# Macaca mulatta EGK_17196 Coagulation factor XII

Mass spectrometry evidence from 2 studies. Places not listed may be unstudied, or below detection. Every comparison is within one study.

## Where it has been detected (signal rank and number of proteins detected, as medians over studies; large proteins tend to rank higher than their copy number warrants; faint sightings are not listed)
* aqueous humor | #88 of 170 (1 study)

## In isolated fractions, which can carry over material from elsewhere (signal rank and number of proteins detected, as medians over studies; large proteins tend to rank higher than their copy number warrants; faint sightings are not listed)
* blood plasma, depleted of abundant proteins | #50 of 300 (1 study)

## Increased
* rejection ongoing vs surviving non-rejected graft — aqueous humor of rhesus macaques with porcine corneal xenografts — 2.2x (n=5)